Erp29 – Endoplasmic reticulum resident protein 29 in Cricetulus griseus

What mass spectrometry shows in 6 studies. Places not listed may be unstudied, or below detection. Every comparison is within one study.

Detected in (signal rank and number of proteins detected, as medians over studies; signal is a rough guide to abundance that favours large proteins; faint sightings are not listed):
CHO-K1GS cells [rank 330 of 4700 (1 study)]
CHO-K1 cells [rank 390 of 3700 (4 studies, 320 to 490)]
CHO cells [rank 280 of 1100 (1 study)]

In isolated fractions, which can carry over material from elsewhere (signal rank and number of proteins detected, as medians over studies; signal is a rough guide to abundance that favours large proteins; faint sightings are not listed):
CHO cells, culture medium [rank 190 of 1400 (1 study)]

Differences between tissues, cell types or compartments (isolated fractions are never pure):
small extracellular vesicles vs microvesicles, late death phase [Cricetulus griseus CHO-K1 cells]: quantified only in EV late death (n=2)